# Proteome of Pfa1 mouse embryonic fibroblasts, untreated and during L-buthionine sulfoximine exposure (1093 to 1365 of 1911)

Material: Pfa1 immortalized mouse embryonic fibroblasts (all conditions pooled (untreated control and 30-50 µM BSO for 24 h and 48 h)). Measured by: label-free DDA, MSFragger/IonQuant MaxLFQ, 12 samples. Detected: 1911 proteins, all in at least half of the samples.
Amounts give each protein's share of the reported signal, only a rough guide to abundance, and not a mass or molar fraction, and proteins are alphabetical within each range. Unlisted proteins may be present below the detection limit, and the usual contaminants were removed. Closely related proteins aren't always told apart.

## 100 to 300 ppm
• Abcc1, Multidrug resistance-associated protein 1
• Abcf3, ATP-binding cassette sub-family F member 3
• Acin1, Apoptotic chromatin condensation inducer in the nucleus
• Adprh, ADP-ribosylhydrolase ARH1
• Ankfy1, Rabankyrin-5
• Ap1b1, AP-1 complex subunit beta-1
• Ap1g1, AP-1 complex subunit gamma-1
• Ap2a2, AP-2 complex subunit alpha-2
• Arl3, ADP-ribosylation factor-like protein 3
• Arpc5l, Actin-related protein 2/3 complex subunit 5-like protein
• Atad1, Outer mitochondrial transmembrane helix translocase
• Atp1b3, Sodium/potassium-transporting ATPase subunit beta-3
• Atp5me, ATP synthase F(0) complex subunit e, mitochondrial
• Atp6v1a, V-type proton ATPase catalytic subunit A
• Atp6v1g1, V-type proton ATPase subunit G 1
• Baz1b, Tyrosine-protein kinase BAZ1B
• Bcat1, Branched-chain-amino-acid aminotransferase, cytosolic
• Bysl, Bystin
• Capns1, Calpain small subunit 1
• Cars1, Cysteine--tRNA ligase, cytoplasmic
• Casp3, Caspase-3
• Cbx1, Chromobox protein homolog 1
• Cbx5, Chromobox protein homolog 5
• Cd2ap, CD2-associated protein
• Cdc5l, Cell division cycle 5-like protein
• Cebpz, CCAAT/enhancer-binding protein zeta
• Chlsn, Cholesin
• Cndp2, Cytosolic non-specific dipeptidase
• Cnot9, CCR4-NOT transcription complex subunit 9
• Colgalt1, Procollagen galactosyltransferase 1
• Cops5, COP9 signalosome complex subunit 5
• Crkl, Crk-like protein
• Ctsb, Cathepsin B
• Cul4b, Cullin-4B
• Cwc15, Spliceosome-associated protein CWC15 homolog
• Dcakd, Dephospho-CoA kinase domain-containing protein
• Ddx20, Probable ATP-dependent RNA helicase DDX20
• Ddx27, Probable ATP-dependent RNA helicase DDX27
• Ddx46, Probable ATP-dependent RNA helicase DDX46
• Dhfr, Dihydrofolate reductase
• Dnaaf5, Dynein axonemal assembly factor 5
• Dnajc8, DnaJ homolog subfamily C member 8
• Dnajc9, DnaJ homolog subfamily C member 9
• Drg2, Developmentally-regulated GTP-binding protein 2
• Ecpas, Proteasome adapter and scaffold protein ECM29
• Edc4, Enhancer of mRNA-decapping protein 4
• Elac2, Zinc phosphodiesterase ELAC protein 2
• Eloc, Elongin-C
• Elp1, Elongator complex protein 1
• Eny2, Transcription and mRNA export factor ENY2
• Ephx1, Epoxide hydrolase 1
• Ergic1, Endoplasmic reticulum-Golgi intermediate compartment protein 1
• Erp29, Endoplasmic reticulum resident protein 29
• Erp44, Endoplasmic reticulum resident protein 44
• Fads3, Fatty acid desaturase 3
• Fip1l1, Pre-mRNA 3'-end-processing factor FIP1
• Gak, Cyclin-G-associated kinase
• Galk1, Galactokinase
• Gapvd1, GTPase-activating protein and VPS9 domain-containing protein 1
• Gatad2b, Transcriptional repressor p66-beta
• Get3, ATPase GET3
• Gfpt1, Glutamine--fructose-6-phosphate aminotransferase [isomerizing] 1
• Gigyf2, GRB10-interacting GYF protein 2
• Glg1, Golgi apparatus protein 1
• Gmfb, Glia maturation factor beta
• Gnl3, Guanine nucleotide-binding protein-like 3
• Gpc1, Glypican-1
• Gps1, COP9 signalosome complex subunit 1
• Grb2, Growth factor receptor-bound protein 2
• Gtf2e2, General transcription factor IIE subunit 2
• Gtf2f2, General transcription factor IIF subunit 2
• H3c1, Histone H3.1
• Hk2, Hexokinase-2
• Hnrnpul2, Heterogeneous nuclear ribonucleoprotein U-like protein 2
• Hsd17b10, 3-hydroxyacyl-CoA dehydrogenase type-2
• Ifi204, Interferon-activable protein 204
• Ilf3, Interleukin enhancer-binding factor 3
• Ipo9, Importin-9
• Kank2, KN motif and ankyrin repeat domain-containing protein 2
• Klc1, Kinesin light chain 1
• Larp7, La-related protein 7
• Lrrc47, Leucine-rich repeat-containing protein 47
• Lsm12, Protein LSM12
• Lsm6, U6 snRNA-associated Sm-like protein LSm6
• Lta4h, Leukotriene A-4 hydrolase
• Luc7l, Putative RNA-binding protein Luc7-like 1
• Luc7l3, Luc7-like protein 3
• Mia3, Transport and Golgi organization protein 1 homolog
• Mob1a, MOB kinase activator 1A
• Mov10, Putative helicase MOV-10
• Mrpl12, Large ribosomal subunit protein bL12m
• Msto1, Protein misato homolog 1
• Mtx2, Metaxin-2
• Mvp, Major vault protein
• Myg1, MYG1 exonuclease
• Naa10, N-alpha-acetyltransferase 10
• Nampt, Nicotinamide phosphoribosyltransferase
• Nap1l4, Nucleosome assembly protein 1-like 4
• Ncaph, Condensin complex subunit 2
• Ncbp1, Nuclear cap-binding protein subunit 1
• Ndufaf2, NADH dehydrogenase [ubiquinone] 1 alpha subcomplex assembly factor 2
• Ndufs1, NADH-ubiquinone oxidoreductase 75 kDa subunit, mitochondrial
• Ndufs3, NADH dehydrogenase [ubiquinone] iron-sulfur protein 3, mitochondrial
• Niban1, Protein Niban 1
• Nploc4, Nuclear protein localization protein 4 homolog
• Nsdhl, Sterol-4-alpha-carboxylate 3-dehydrogenase, decarboxylating
• Nsf, Vesicle-fusing ATPase
• Nudcd1, NudC domain-containing protein 1
• Nufip2, FMR1-interacting protein NUFIP2
• Nup133, Nuclear pore complex protein Nup133
• Nxf1, Nuclear RNA export factor 1
• Ostf1, Osteoclast-stimulating factor 1
• Otub1, Ubiquitin thioesterase OTUB1
• Otud6b, Deubiquitinase OTUD6B
• P4ha2, Prolyl 4-hydroxylase subunit alpha-2
• Pdcd11, Protein RRP5 homolog
• Pdcd6, Programmed cell death protein 6
• Pebp1, Phosphatidylethanolamine-binding protein 1
• Pfdn1, Prefoldin subunit 1
• Pfkl, ATP-dependent 6-phosphofructokinase, liver type
• Pgam5, Serine/threonine-protein phosphatase PGAM5, mitochondrial
• Pgls, 6-phosphogluconolactonase
• Pgrmc2, Membrane-associated progesterone receptor component 2
• Pitrm1, Presequence protease, mitochondrial
• Plin3, Perilipin-3
• Pnpt1, Polyribonucleotide nucleotidyltransferase 1, mitochondrial
• Polr1d, DNA-directed RNA polymerases I and III subunit RPAC2
• Ppp2ca, Serine/threonine-protein phosphatase 2A catalytic subunit alpha isoform
• Ppp2r2a, Serine/threonine-protein phosphatase 2A 55 kDa regulatory subunit B alpha isoform
• Pqbp1, Polyglutamine-binding protein 1
• Prkaa1, 5'-AMP-activated protein kinase catalytic subunit alpha-1
• Prkcsh, Glucosidase 2 subunit beta
• Prmt5, Protein arginine N-methyltransferase 5
• Prpf4, U4/U6 small nuclear ribonucleoprotein Prp4
• Psmd9, 26S proteasome non-ATPase regulatory subunit 9
• Psme1, Proteasome activator complex subunit 1
• Pum2, Pumilio homolog 2
• Pus1, Pseudouridylate synthase 1 homolog
• Pwp2, Periodic tryptophan protein 2 homolog
• Rab3gap2, Rab3 GTPase-activating protein non-catalytic subunit
• Rae1, mRNA export factor
• Ralb, Ras-related protein Ral-B
• Rap1gds1, Rap1 GTPase-GDP dissociation stimulator 1
• Rbm8a, RNA-binding protein 8A
• Rpa1, Replication protein A 70 kDa DNA-binding subunit
• Rpa3, Replication protein A 14 kDa subunit
• Rpap3, RNA polymerase II-associated protein 3
• Rrp15, RRP15-like protein
• Sae1, SUMO-activating enzyme subunit 1
• Scpep1, Retinoid-inducible serine carboxypeptidase
• Sec13, Protein SEC13 homolog
• Serpine1, Plasminogen activator inhibitor 1
• Sh3bgrl, Adapter Sh3bgrl
• Sh3glb1, Endophilin-B1
• Slc25a24, Mitochondrial adenyl nucleotide antiporter SLC25A24
• Slc7a1, High affinity cationic amino acid transporter 1
• Smarca4, SWI/SNF-related matrix-associated actin-dependent regulator of chromatin subfamily A member 4
• Smc1a, Structural maintenance of chromosomes protein 1A
• Smc3, Structural maintenance of chromosomes protein 3
• Snrpb2, U2 small nuclear ribonucleoprotein B''
• Snx1, Sorting nexin-1
• Snx2, Sorting nexin-2
• Sparc, SPARC
• Spart, Spartin
• Spr, Sepiapterin reductase
• Stt3a, Dolichyl-diphosphooligosaccharide--protein glycosyltransferase subunit STT3A
• Suclg2, Succinate--CoA ligase [GDP-forming] subunit beta, mitochondrial
• Supt5h, Transcription elongation factor SPT5
• Tamm41, Phosphatidate cytidylyltransferase, mitochondrial
• Tecr, Very-long-chain enoyl-CoA reductase
• Thrap3, Thyroid hormone receptor-associated protein 3
• Timm50, Mitochondrial import inner membrane translocase subunit TIM50
• Timm9, Mitochondrial import inner membrane translocase subunit Tim9
• Tmed10, Transmembrane emp24 domain-containing protein 10
• Tmed9, Transmembrane emp24 domain-containing protein 9
• Tmem214, Transmembrane protein 214
• Tmem33, Transmembrane protein 33
• Tmx3, Protein disulfide-isomerase TMX3
• Tomm40, Mitochondrial import receptor subunit TOM40 homolog
• Tra2a, Transformer-2 protein homolog alpha
• Trip6, Thyroid receptor-interacting protein 6
• Tsfm, Elongation factor Ts, mitochondrial
• Ttll12, Tubulin--tyrosine ligase-like protein 12
• Txn2, Thioredoxin, mitochondrial
• Txndc17, Thioredoxin domain-containing protein 17
• Ubap2, Ubiquitin-associated protein 2
• Ubtf, Nucleolar transcription factor 1
• Ubxn7, UBX domain-containing protein 7
• Uchl5, Ubiquitin carboxyl-terminal hydrolase isozyme L5
• Uggt1, UDP-glucose:glycoprotein glucosyltransferase 1
• Uqcrb, Cytochrome b-c1 complex subunit 7
• Usp15, Ubiquitin carboxyl-terminal hydrolase 15
• Utp4, U3 small nucleolar RNA-associated protein 4 homolog
• Vat1, Synaptic vesicle membrane protein VAT-1 homolog
• Vps4b, Vacuolar protein sorting-associated protein 4B
• Xpnpep1, Xaa-Pro aminopeptidase 1
• Xpo7, Exportin-7
• Xpot, Exportin-T

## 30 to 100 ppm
• Acadm, Medium-chain specific acyl-CoA dehydrogenase, mitochondrial
• Arl8b, ADP-ribosylation factor-like protein 8B
• Atp5if1, ATPase inhibitor, mitochondrial
• Atp6v0d1, V-type proton ATPase subunit d 1
• Bcas2, Pre-mRNA-splicing factor SPF27
• Ccar1, Cell division cycle and apoptosis regulator protein 1
• Celf1, CUGBP Elav-like family member 1
• Ctnnb1, Catenin beta-1
• Ctsd, Cathepsin D
• Cyrib, CYFIP-related Rac1 interactor B
• Dbn1, Drebrin
• Dbnl, Drebrin-like protein
• Dcps, m7GpppX diphosphatase
• Denr, Density-regulated protein
• Dis3, Exosome complex exonuclease RRP44
• Dync1i2, Cytoplasmic dynein 1 intermediate chain 2
• Dynlt1, Dynein light chain Tctex-type 1
• Eif2ak2, Interferon-induced, double-stranded RNA-activated protein kinase
• Epha2, Ephrin type-A receptor 2
• Erlin2, Erlin-2
• Ero1a, ERO1-like protein alpha
• Faf2, FAS-associated factor 2
• Got1, Aspartate aminotransferase, cytoplasmic
• Gsr, Glutathione reductase, mitochondrial
• Gtf2i, General transcription factor II-I
• Hells, Lymphocyte-specific helicase
• Hgs, Hepatocyte growth factor-regulated tyrosine kinase substrate
• Htra2, Serine protease HTRA2, mitochondrial
• Idh1, Isocitrate dehydrogenase [NADP] cytoplasmic
• Ik, Protein Red
• Kpna6, Importin subunit alpha-7
• Lamp1, Lysosome-associated membrane glycoprotein 1
• Lman2, Vesicular integral-membrane protein VIP36
• Lmf2, Lipase maturation factor 2
• Lrrc40, Leucine-rich repeat-containing protein 40
• Lrrfip1, Leucine-rich repeat flightless-interacting protein 1
• Lsm7, U6 snRNA-associated Sm-like protein LSm7
• Maoa, Amine oxidase [flavin-containing] A
• Map1s, Microtubule-associated protein 1S
• Me2, NAD-dependent malic enzyme, mitochondrial
• Mecr, Enoyl-[acyl-carrier-protein] reductase, mitochondrial
• Mtdh, Protein LYRIC
• Mtrex, Exosome RNA helicase MTR4
• Mtx1, Metaxin-1
• Nat10, RNA cytidine acetyltransferase
• Nol9, Polynucleotide 5'-hydroxyl-kinase NOL9
• Nptn, Neuroplastin
• Numa1, Nuclear mitotic apparatus protein 1
• Nup98, Nuclear pore complex protein Nup98-Nup96
• Palld, Palladin
• Pelp1, Proline-, glutamic acid- and leucine-rich protein 1
• Phf5a, PHD finger-like domain-containing protein 5A
• Plaa, Phospholipase A-2-activating protein
• Pmpca, Mitochondrial-processing peptidase subunit alpha
• Ppp1r7, Protein phosphatase 1 regulatory subunit 7
• Ppp2r1b, Serine/threonine-protein phosphatase 2A 65 kDa regulatory subunit A beta isoform
• Prkrip1, PRKR-interacting protein 1
• Prrc2c, Protein PRRC2C
• Qdpr, Dihydropteridine reductase
• Rcl1, RNA 3'-terminal phosphate cyclase-like protein
• Rigi, Antiviral innate immune response receptor RIG-I
• Rpp30, Ribonuclease P protein subunit p30
• Rrp12, RRP12-like protein
• Sar1a, Small COPII coat GTPase SAR1A
• Sephs1, Selenide, water dikinase 1
• Smu1, WD40 repeat-containing protein SMU1
• Sri, Sorcin
• Srp54, Signal recognition particle subunit SRP54
• Srpk1, SRSF protein kinase 1
• Supt6h, Transcription elongation factor SPT6
• Tma7, Translation machinery-associated protein 7
• Tsn, Translin
• Ugp2, UTP--glucose-1-phosphate uridylyltransferase
• Yars2, Tyrosine--tRNA ligase, mitochondrial
• Zyx, Zyxin